**SM 37:2;O3**

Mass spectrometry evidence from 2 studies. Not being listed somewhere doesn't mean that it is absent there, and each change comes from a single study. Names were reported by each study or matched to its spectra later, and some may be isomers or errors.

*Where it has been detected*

- superior frontal white matter (Homo sapiens) | 1 study
- superior parietal grey matter (Homo sapiens) | 1 study
- superior parietal white matter (Homo sapiens) | 1 study
- lung (Mus musculus) | 1 study

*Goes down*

- postmortem superior frontal white matter of human brain; FTD with GRN mutation vs controls: 2.3x (n=6)